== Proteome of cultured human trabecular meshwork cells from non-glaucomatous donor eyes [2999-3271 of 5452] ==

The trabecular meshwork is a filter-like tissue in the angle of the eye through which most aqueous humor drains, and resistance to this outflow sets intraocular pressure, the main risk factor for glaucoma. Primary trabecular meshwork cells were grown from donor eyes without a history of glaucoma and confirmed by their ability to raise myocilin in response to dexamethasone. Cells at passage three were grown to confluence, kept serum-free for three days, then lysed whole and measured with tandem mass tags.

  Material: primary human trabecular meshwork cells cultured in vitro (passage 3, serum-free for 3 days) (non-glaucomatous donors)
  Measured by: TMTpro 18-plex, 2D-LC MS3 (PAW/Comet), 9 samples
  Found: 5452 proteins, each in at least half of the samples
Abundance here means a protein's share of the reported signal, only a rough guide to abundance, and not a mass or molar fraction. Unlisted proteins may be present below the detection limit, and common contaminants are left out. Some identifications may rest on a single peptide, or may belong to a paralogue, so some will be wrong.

2999. SNF8 Vacuolar-sorting protein SNF8 [Q96H20]: 28 ppm
3000. ATP9A Probable phospholipid-transporting ATPase IIA [O75110]: 28 ppm
3001. TTC28 Tetratricopeptide repeat protein 28 [Q96AY4]: 28 ppm
3002. POGLUT2 Protein O-glucosyltransferase 2 [Q6UW63]: 28 ppm
3003. USP8 Ubiquitin carboxyl-terminal hydrolase 8 [P40818]: 28 ppm
3004. SNX4 Sorting nexin-4 [O95219]: 28 ppm
3005. DYNLRB1 Dynein light chain roadblock-type 1 [Q9NP97]: 28 ppm
3006. ANKLE2 Ankyrin repeat and LEM domain-containing protein 2 [Q86XL3]: 27 ppm
3007. TRAPPC5 Trafficking protein particle complex subunit 5 [Q8IUR0]: 27 ppm
3008. SNX33 Sorting nexin-33 [Q8WV41]: 27 ppm
3009. DCTN6 Dynactin subunit 6 [O00399]: 27 ppm
3010. BPHL Serine hydrolase BPHL [Q86WA6]: 27 ppm
3011. HINT3 Adenosine 5'-monophosphoramidase HINT3 [Q9NQE9]: 27 ppm
3012. SYAP1 Synapse-associated protein 1 [Q96A49]: 27 ppm
3013. MRPS26 Small ribosomal subunit protein mS26 [Q9BYN8]: 27 ppm
3014. ZG16B Pancreatic adenocarcinoma up-regulated factor [Q96DA0]: 27 ppm
3015. EIF3J Eukaryotic translation initiation factor 3 subunit J [O75822]: 27 ppm
3016. ATG7 Ubiquitin-like modifier-activating enzyme ATG7 [O95352]: 27 ppm
3017. PDLIM2 PDZ and LIM domain protein 2 [Q96JY6]: 27 ppm
3018. GLIPR1 Glioma pathogenesis-related protein 1 [P48060]: 27 ppm
3019. CTSL Procathepsin L [P07711]: 27 ppm
3020. LAS1L Ribosomal biogenesis protein LAS1L [Q9Y4W2]: 27 ppm
3021. KPNA4 Importin subunit alpha-3 [O00629]: 27 ppm
3022. MBLAC2 Acyl-coenzyme A thioesterase MBLAC2 [Q68D91]: 27 ppm
3023. NAA35 N-alpha-acetyltransferase 35, NatC auxiliary subunit [Q5VZE5]: 27 ppm
3024. FXR2 RNA-binding protein FXR2 [P51116]: 27 ppm
3025. GALNT5 Polypeptide N-acetylgalactosaminyltransferase 5 [Q7Z7M9]: 27 ppm
3026. GPSM1 G-protein-signaling modulator 1 [Q86YR5]: 27 ppm
3027. ANXA10 Annexin A10 [Q9UJ72]: 27 ppm
3028. GLT8D1 Glycosyltransferase 8 domain-containing protein 1 [Q68CQ7]: 27 ppm
3029. ARF5 ADP-ribosylation factor 5 [P84085]: 27 ppm
3030. IFIT5 Interferon-induced protein with tetratricopeptide repeats 5 [Q13325]: 27 ppm
3031. RABAC1 Prenylated Rab acceptor protein 1 [Q9UI14]: 27 ppm
3032. GRWD1 Glutamate-rich WD repeat-containing protein 1 [Q9BQ67]: 27 ppm
3033. SLC4A7 Sodium bicarbonate cotransporter 3 [Q9Y6M7]: 27 ppm
3034. SCYL2 SCY1-like protein 2 [Q6P3W7]: 27 ppm
3035. TRIP13 Pachytene checkpoint protein 2 homolog [Q15645]: 27 ppm
3036. CLASP2 CLIP-associating protein 2 [O75122]: 27 ppm
3037. FHL3 Four and a half LIM domains protein 3 [Q13643]: 27 ppm
3038. CELF1 CUGBP Elav-like family member 1 [Q92879]: 27 ppm
3039. KCNMA1 Calcium-activated potassium channel subunit alpha-1 [Q12791]: 27 ppm
3040. SLC4A2 Anion exchange protein 2 [P04920]: 27 ppm
3041. XXYLT1 Xyloside xylosyltransferase 1 [Q8NBI6]: 27 ppm
3042. PDS5A Sister chromatid cohesion protein PDS5 homolog A [Q29RF7]: 27 ppm
3043. COL4A1 Collagen alpha-1(IV) chain [P02462]: 27 ppm
3044. C17orf75 Protein Njmu-R1 [Q9HAS0]: 27 ppm
3045. BOP1 Ribosome biogenesis protein BOP1 [Q14137]: 27 ppm
3046. MTX2 Metaxin-2 [O75431]: 27 ppm
3047. SSH3 Protein phosphatase Slingshot homolog 3 [Q8TE77]: 27 ppm
3048. RDH10 Retinol dehydrogenase 10 [Q8IZV5]: 27 ppm
3049. USE1 Vesicle transport protein USE1 [Q9NZ43]: 27 ppm
3050. XRCC1 DNA repair protein XRCC1 [P18887]: 27 ppm
3051. EIF2AK4 eIF-2-alpha kinase GCN2 [Q9P2K8]: 27 ppm
3052. MVK Mevalonate kinase [Q03426]: 27 ppm
3053. MRPS21 Small ribosomal subunit protein bS21m [P82921]: 27 ppm
3054. SNX17 Sorting nexin-17 [Q15036]: 26 ppm
3055. ABCC3 ATP-binding cassette sub-family C member 3 [O15438]: 26 ppm
3056. AUH Methylglutaconyl-CoA hydratase, mitochondrial [Q13825]: 26 ppm
3057. ISOC1 Isochorismatase domain-containing protein 1 [Q96CN7]: 26 ppm
3058. NUDT9 ADP-ribose pyrophosphatase, mitochondrial [Q9BW91]: 26 ppm
3059. SCD5 Stearoyl-CoA desaturase 5 [Q86SK9]: 26 ppm
3060. PSMB8 Proteasome subunit beta type-8 [P28062]: 26 ppm
3061. PPP3CA Protein phosphatase 3 catalytic subunit alpha [Q08209]: 26 ppm
3062. TAGAP T-cell activation Rho GTPase-activating protein [Q8N103]: 26 ppm
3063. SLC7A1 High affinity cationic amino acid transporter 1 [P30825]: 26 ppm
3064. MRPS28 Small ribosomal subunit protein bS1m [Q9Y2Q9]: 26 ppm
3065. AP1M2 AP-1 complex subunit mu-2 [Q9Y6Q5]: 26 ppm
3066. HTRA2 Serine protease HTRA2, mitochondrial [O43464]: 26 ppm
3067. STRIP1 Striatin-interacting protein 1 [Q5VSL9]: 26 ppm
3068. VKORC1L1 Vitamin K epoxide reductase complex subunit 1-like protein 1 [Q8N0U8]: 26 ppm
3069. GOLGA2 Golgin subfamily A member 2 [Q08379]: 26 ppm
3070. MRPL35 Large ribosomal subunit protein bL35m [Q9NZE8]: 26 ppm
3071. PFAS Phosphoribosylformylglycinamidine synthase [O15067]: 26 ppm
3072. SHOC2 Leucine-rich repeat protein SHOC-2 [Q9UQ13]: 26 ppm
3073. EIPR1 EARP and GARP complex-interacting protein 1 [Q53HC9]: 26 ppm
3074. ZMAT2 Zinc finger matrin-type protein 2 [Q96NC0]: 26 ppm
3075. PPIE Peptidyl-prolyl cis-trans isomerase E [Q9UNP9]: 26 ppm
3076. GADD45GIP1 Large ribosomal subunit protein mL64 [Q8TAE8]: 26 ppm
3077. ITCH E3 ubiquitin-protein ligase Itchy homolog [Q96J02]: 26 ppm
3078. NDC1 Nucleoporin NDC1 [Q9BTX1]: 26 ppm
3079. PIGK GPI-anchor transamidase [Q92643]: 26 ppm
3080. BCAS2 Pre-mRNA-splicing factor SPF27 [O75934]: 26 ppm
3081. TMEM65 Transmembrane protein 65 [Q6PI78]: 26 ppm
3082. EVPL Envoplakin [Q92817]: 26 ppm
3083. C2CD5 C2 domain-containing protein 5 [Q86YS7]: 26 ppm
3084. BPGM Bisphosphoglycerate mutase [P07738]: 26 ppm
3085. XPNPEP3 Xaa-Pro aminopeptidase 3 [Q9NQH7]: 26 ppm
3086. YTHDC2 3'-5' RNA helicase YTHDC2 [Q9H6S0]: 26 ppm
3087. PDSS2 All trans-polyprenyl-diphosphate synthase PDSS2 [Q86YH6]: 26 ppm
3088. TRIM3 Tripartite motif-containing protein 3 [O75382]: 26 ppm
3089. MYO9A Unconventional myosin-IXa [B2RTY4]: 26 ppm
3090. RBM15 RNA-binding protein 15 [Q96T37]: 26 ppm
3091. LYAR Cell growth-regulating nucleolar protein [Q9NX58]: 26 ppm
3092. XAB2 Pre-mRNA-splicing factor SYF1 [Q9HCS7]: 26 ppm
3093. ATRX Transcriptional regulator ATRX [P46100]: 26 ppm
3094. WASL Actin nucleation-promoting factor WASL [O00401]: 26 ppm
3095. TRPV2 Transient receptor potential cation channel subfamily V member 2 [Q9Y5S1]: 26 ppm
3096. COQ6 Ubiquinone biosynthesis monooxygenase COQ6, mitochondrial [Q9Y2Z9]: 26 ppm
3097. SARAF Store-operated calcium entry-associated regulatory factor [Q96BY9]: 26 ppm
3098. ARHGEF10 Rho guanine nucleotide exchange factor 10 [O15013]: 26 ppm
3099. SMURF2 E3 ubiquitin-protein ligase SMURF2 [Q9HAU4]: 26 ppm
3100. AKR1C2 Aldo-keto reductase family 1 member C2 [P52895]: 26 ppm
3101. SULF2 Extracellular sulfatase Sulf-2 [Q8IWU5]: 26 ppm
3102. MAOA Amine oxidase [flavin-containing] A [P21397]: 26 ppm
3103. NUBP2 Cytosolic Fe-S cluster assembly factor NUBP2 [Q9Y5Y2]: 26 ppm
3104. SRSF4 Serine/arginine-rich splicing factor 4 [Q08170]: 25 ppm
3105. ARMC8 Armadillo repeat-containing protein 8 [Q8IUR7]: 25 ppm
3106. ANAPC7 Anaphase-promoting complex subunit 7 [Q9UJX3]: 25 ppm
3107. HAGH Hydroxyacylglutathione hydrolase, mitochondrial [Q16775]: 25 ppm
3108. LZTFL1 Leucine zipper transcription factor-like protein 1 [Q9NQ48]: 25 ppm
3109. SLC16A2 Monocarboxylate transporter 8 [P36021]: 25 ppm
3110. PDXDC1 Pyridoxal-dependent decarboxylase domain-containing protein 1 [Q6P996]: 25 ppm
3111. TUSC3 Dolichyl-diphosphooligosaccharide--protein glycosyltransferase subunit TUSC3 [Q13454]: 25 ppm
3112. CCDC90B Coiled-coil domain-containing protein 90B, mitochondrial [Q9GZT6]: 25 ppm
3113. RMDN2 Regulator of microtubule dynamics protein 2 [Q96LZ7]: 25 ppm
3114. TMEM11 Transmembrane protein 11, mitochondrial [P17152]: 25 ppm
3115. SLC12A9 Solute carrier family 12 member 9 [Q9BXP2]: 25 ppm
3116. LBR Delta(14)-sterol reductase LBR [Q14739]: 25 ppm
3117. DIDO1 Death-inducer obliterator 1 [Q9BTC0]: 25 ppm
3118. PIR Pirin [O00625]: 25 ppm
3119. DHTKD1 2-oxoadipate dehydrogenase complex component E1 [Q96HY7]: 25 ppm
3120. SHMT1 Serine hydroxymethyltransferase, cytosolic [P34896]: 25 ppm
3121. TUBG1 Tubulin gamma-1 chain [P23258]: 25 ppm
3122. ARHGAP12 Rho GTPase-activating protein 12 [Q8IWW6]: 25 ppm
3123. TSPAN10 Tetraspanin-10 [Q9H1Z9]: 25 ppm
3124. KALRN Kalirin [O60229]: 25 ppm
3125. NHP2 H/ACA ribonucleoprotein complex subunit 2 [Q9NX24]: 25 ppm
3126. TMEM119 Transmembrane protein 119 [Q4V9L6]: 25 ppm
3127. COG3 Conserved oligomeric Golgi complex subunit 3 [Q96JB2]: 25 ppm
3128. MYL6B Myosin light chain 6B [P14649]: 25 ppm
3129. NOMO1 BOS complex subunit NOMO1 [Q15155]: 25 ppm
3130. INTS3 Integrator complex subunit 3 [Q68E01]: 25 ppm
3131. ITM2C Integral membrane protein 2C [Q9NQX7]: 25 ppm
3132. SELENOM Selenoprotein M [Q8WWX9]: 25 ppm
3133. FTO Alpha-ketoglutarate-dependent dioxygenase FTO [Q9C0B1]: 25 ppm
3134. SLC38A10 Solute carrier family 38 member 10 [Q9HBR0]: 25 ppm
3135. SMC4 Structural maintenance of chromosomes protein 4 [Q9NTJ3]: 25 ppm
3136. TBC1D9B TBC1 domain family member 9B [Q66K14]: 25 ppm
3137. ENPP4 Bis(5'-adenosyl)-triphosphatase ENPP4 [Q9Y6X5]: 25 ppm
3138. TRIM56 E3 ubiquitin-protein ligase TRIM56 [Q9BRZ2]: 25 ppm
3139. COG1 Conserved oligomeric Golgi complex subunit 1 [Q8WTW3]: 25 ppm
3140. MRPL49 Large ribosomal subunit protein mL49 [Q13405]: 25 ppm
3141. OTUD7B OTU domain-containing protein 7B [Q6GQQ9]: 25 ppm
3142. KIFBP KIF-binding protein [Q96EK5]: 25 ppm
3143. NAA10 N-alpha-acetyltransferase 10 [P41227]: 25 ppm
3144. TMEM59 Transmembrane protein 59 [Q9BXS4]: 25 ppm
3145. MGARP Protein MGARP [Q8TDB4]: 25 ppm
3146. SUSD2 Sushi domain-containing protein 2 [Q9UGT4]: 25 ppm
3147. UFSP2 Ufm1-specific protease 2 [Q9NUQ7]: 25 ppm
3148. PIGU GPI-anchor transamidase component PIGU [Q9H490]: 25 ppm
3149. TBC1D22A TBC1 domain family member 22A [Q8WUA7]: 24 ppm
3150. MRPS11 Small ribosomal subunit protein uS11m [P82912]: 24 ppm
3151. SCGB2A1 Mammaglobin-B [O75556]: 24 ppm
3152. LCMT1 Leucine carboxyl methyltransferase 1 [Q9UIC8]: 24 ppm
3153. POLR2L DNA-directed RNA polymerases I, II, and III subunit RPABC5 [P62875]: 24 ppm
3154. NASP Nuclear autoantigenic sperm protein [P49321]: 24 ppm
3155. PARN Poly(A)-specific ribonuclease PARN [O95453]: 24 ppm
3156. UBA5 Ubiquitin-like modifier-activating enzyme 5 [Q9GZZ9]: 24 ppm
3157. LUC7L3 Luc7-like protein 3 [O95232]: 24 ppm
3158. CD248 Endosialin [Q9HCU0]: 24 ppm
3159. ZNF512 Zinc finger protein 512 [Q96ME7]: 24 ppm
3160. PLXNA1 Plexin-A1 [Q9UIW2]: 24 ppm
3161. SPG7 Mitochondrial inner membrane m-AAA protease component paraplegin [Q9UQ90]: 24 ppm
3162. ERI3 ERI1 exoribonuclease 3 [O43414]: 24 ppm
3163. STBD1 Starch-binding domain-containing protein 1 [O95210]: 24 ppm
3164. RBFOX2 RNA binding protein fox-1 homolog 2 [O43251]: 24 ppm
3165. MT2A Metallothionein-2 [P02795]: 24 ppm
3166. NOP53 Ribosome biogenesis protein NOP53 [Q9NZM5]: 24 ppm
3167. TRIM32 E3 ubiquitin-protein ligase TRIM32 [Q13049]: 24 ppm
3168. RNASET2 Ribonuclease T2 [O00584]: 24 ppm
3169. NAA25 N-alpha-acetyltransferase 25, NatB auxiliary subunit [Q14CX7]: 24 ppm
3170. HMGB3 High mobility group protein B3 [O15347]: 24 ppm
3171. WIPI1 WD repeat domain phosphoinositide-interacting protein 1 [Q5MNZ9]: 24 ppm
3172. ARHGAP5 Rho GTPase-activating protein 5 [Q13017]: 24 ppm
3173. COLEC12 Collectin-12 [Q5KU26]: 24 ppm
3174. NT5DC1 5'-nucleotidase domain-containing protein 1 [Q5TFE4]: 24 ppm
3175. AXL Tyrosine-protein kinase receptor UFO [P30530]: 24 ppm
3176. RINT1 RAD50-interacting protein 1 [Q6NUQ1]: 24 ppm
3177. DDX47 Probable ATP-dependent RNA helicase DDX47 [Q9H0S4]: 24 ppm
3178. OBSL1 Obscurin-like protein 1 [O75147]: 24 ppm
3179. EDC3 Enhancer of mRNA-decapping protein 3 [Q96F86]: 24 ppm
3180. ARV1 Protein ARV1 [Q9H2C2]: 24 ppm
3181. NECAP2 Adaptin ear-binding coat-associated protein 2 [Q9NVZ3]: 24 ppm
3182. NAT14 Probable N-acetyltransferase 14 [Q8WUY8]: 24 ppm
3183. ZZEF1 Zinc finger ZZ-type and EF-hand domain-containing protein 1 [O43149]: 24 ppm
3184. MYO15A Unconventional myosin-XV [Q9UKN7]: 24 ppm
3185. MRPS33 Small ribosomal subunit protein mS33 [Q9Y291]: 24 ppm
3186. CTHRC1 Collagen triple helix repeat-containing protein 1 [Q96CG8]: 24 ppm
3187. FN3KRP Ketosamine-3-kinase [Q9HA64]: 24 ppm
3188. ARIH1 E3 ubiquitin-protein ligase ARIH1 [Q9Y4X5]: 24 ppm
3189. NUDT16L1 Tudor-interacting repair regulator protein [Q9BRJ7]: 24 ppm
3190. TRAPPC3 Trafficking protein particle complex subunit 3 [O43617]: 24 ppm
3191. RNF20 E3 ubiquitin-protein ligase BRE1A [Q5VTR2]: 24 ppm
3192. CFH Complement factor H [P08603]: 24 ppm
3193. SORT1 Sortilin [Q99523]: 24 ppm
3194. FAM234A Protein FAM234A [Q9H0X4]: 24 ppm
3195. MACROD1 ADP-ribose glycohydrolase MACROD1 [Q9BQ69]: 23 ppm
3196. HABP4 Intracellular hyaluronan-binding protein 4 [Q5JVS0]: 23 ppm
3197. CYP27A1 Sterol 26-hydroxylase, mitochondrial [Q02318]: 23 ppm
3198. CRELD2 Protein disulfide isomerase CRELD2 [Q6UXH1]: 23 ppm
3199. STRN4 Striatin-4 [Q9NRL3]: 23 ppm
3200. ARHGAP29 Rho GTPase-activating protein 29 [Q52LW3]: 23 ppm
3201. UBE3A Ubiquitin-protein ligase E3A [Q05086]: 23 ppm
3202. SRC Proto-oncogene tyrosine-protein kinase Src [P12931]: 23 ppm
3203. PAK4 Serine/threonine-protein kinase PAK 4 [O96013]: 23 ppm
3204. ZRANB2 Zinc finger Ran-binding domain-containing protein 2 [O95218]: 23 ppm
3205. ASNS Asparagine synthetase [glutamine-hydrolyzing] [P08243]: 23 ppm
3206. MRPL2 Large ribosomal subunit protein uL2m [Q5T653]: 23 ppm
3207. FAM177A1 Protein FAM177A1 [Q8N128]: 23 ppm
3208. LDLR Low-density lipoprotein receptor [P01130]: 23 ppm
3209. IGF1R Insulin-like growth factor 1 receptor [P08069]: 23 ppm
3210. CBX1 Chromobox protein homolog 1 [P83916]: 23 ppm
3211. CAMK1 Calcium/calmodulin-dependent protein kinase type 1 [Q14012]: 23 ppm
3212. VPS33B Vacuolar protein sorting-associated protein 33B [Q9H267]: 23 ppm
3213. ZPR1 Zinc finger protein ZPR1 [O75312]: 23 ppm
3214. TM9SF1 Transmembrane 9 superfamily member 1 [O15321]: 23 ppm
3215. PTPRM Receptor-type tyrosine-protein phosphatase mu [P28827]: 23 ppm
3216. NCBP3 Nuclear cap-binding protein subunit 3 [Q53F19]: 23 ppm
3217. ARHGAP23 Rho GTPase-activating protein 23 [Q9P227]: 23 ppm
3218. SERPINA3 Alpha-1-antichymotrypsin [P01011]: 23 ppm
3219. TRPM3 Transient receptor potential cation channel subfamily M member 3 [Q9HCF6]: 23 ppm
3220. ARAP1 Arf-GAP with Rho-GAP domain, ANK repeat and PH domain-containing protein 1 [Q96P48]: 23 ppm
3221. SEPHS1 Selenide, water dikinase 1 [P49903]: 23 ppm
3222. VPS51 Vacuolar protein sorting-associated protein 51 homolog [Q9UID3]: 23 ppm
3223. PRPSAP1 Phosphoribosyl pyrophosphate synthase-associated protein 1 [Q14558]: 23 ppm
3224. SMAD3 Mothers against decapentaplegic homolog 3 [P84022]: 23 ppm
3225. PCDH7 Protocadherin-7 [O60245]: 23 ppm
3226. UBQLN1 Ubiquilin-1 [Q9UMX0]: 23 ppm
3227. MRPL17 Large ribosomal subunit protein bL17m [Q9NRX2]: 23 ppm
3228. PRRC2A Protein PRRC2A [P48634]: 23 ppm
3229. PRSS23 Serine protease 23 [O95084]: 23 ppm
3230. CPQ Carboxypeptidase Q [Q9Y646]: 23 ppm
3231. CCDC134 Coiled-coil domain-containing protein 134 [Q9H6E4]: 23 ppm
3232. ARL2 ADP-ribosylation factor-like protein 2 [P36404]: 23 ppm
3233. MROH1 Maestro heat-like repeat-containing protein family member 1 [Q8NDA8]: 23 ppm
3234. CNOT9 CCR4-NOT transcription complex subunit 9 [Q92600]: 23 ppm
3235. PLA2G2A Phospholipase A2, membrane associated [P14555]: 23 ppm
3236. C1GALT1C1 C1GALT1-specific chaperone 1 [Q96EU7]: 23 ppm
3237. ATG3 Ubiquitin-like-conjugating enzyme ATG3 [Q9NT62]: 23 ppm
3238. GSK3A Glycogen synthase kinase-3 alpha [P49840]: 23 ppm
3239. SCFD2 Sec1 family domain-containing protein 2 [Q8WU76]: 23 ppm
3240. FBXO4 F-box only protein 4 [Q9UKT5]: 23 ppm
3241. RHOT1 Mitochondrial Rho GTPase 1 [Q8IXI2]: 23 ppm
3242. ELP1 Elongator complex protein 1 [O95163]: 23 ppm
3243. PFKFB2 6-phosphofructo-2-kinase/fructose-2,6-bisphosphatase 2 [O60825]: 23 ppm
3244. LOX Protein-lysine 6-oxidase [P28300]: 23 ppm
3245. RRP1B Ribosomal RNA processing protein 1 homolog B [Q14684]: 23 ppm
3246. SLC35F6 Solute carrier family 35 member F6 [Q8N357]: 23 ppm
3247. COG6 Conserved oligomeric Golgi complex subunit 6 [Q9Y2V7]: 23 ppm
3248. KLHL34 Kelch-like protein 34 [Q8N239]: 22 ppm
3249. NOA1 Nitric oxide-associated protein 1 [Q8NC60]: 22 ppm
3250. USP48 Ubiquitin carboxyl-terminal hydrolase 48 [Q86UV5]: 22 ppm
3251. RNF14 E3 ubiquitin-protein ligase RNF14 [Q9UBS8]: 22 ppm
3252. DLGAP4 Disks large-associated protein 4 [Q9Y2H0]: 22 ppm
3253. TPMT Thiopurine S-methyltransferase [P51580]: 22 ppm
3254. GPRC5A Retinoic acid-induced protein 3 [Q8NFJ5]: 22 ppm
3255. ARRB1 Beta-arrestin-1 [P49407]: 22 ppm
3256. CDC27 Cell division cycle protein 27 homolog [P30260]: 22 ppm
3257. LSM12 Protein LSM12 [Q3MHD2]: 22 ppm
3258. PPM1B Protein phosphatase 1B [O75688]: 22 ppm
3259. LDLRAP1 Low density lipoprotein receptor adapter protein 1 [Q5SW96]: 22 ppm
3260. FGD4 FYVE, RhoGEF and PH domain-containing protein 4 [Q96M96]: 22 ppm
3261. TAOK2 Serine/threonine-protein kinase TAO2 [Q9UL54]: 22 ppm
3262. GSDME Gasdermin-E [O60443]: 22 ppm
3263. NPR2 Atrial natriuretic peptide receptor 2 [P20594]: 22 ppm
3264. SRSF6 Serine/arginine-rich splicing factor 6 [Q13247]: 22 ppm
3265. PSMG1 Proteasome assembly chaperone 1 [O95456]: 22 ppm
3266. AGO2 Protein argonaute-2 [Q9UKV8]: 22 ppm
3267. H3-3A Histone H3.3 [P84243]: 22 ppm
3268. ZNF622 Cytoplasmic 60S subunit biogenesis factor ZNF622 [Q969S3]: 22 ppm
3269. THOC1 THO complex subunit 1 [Q96FV9]: 22 ppm
3270. PREB Guanine nucleotide-exchange factor SEC12 [Q9HCU5]: 22 ppm
3271. SF3B4 Splicing factor 3B subunit 4 [Q15427]: 22 ppm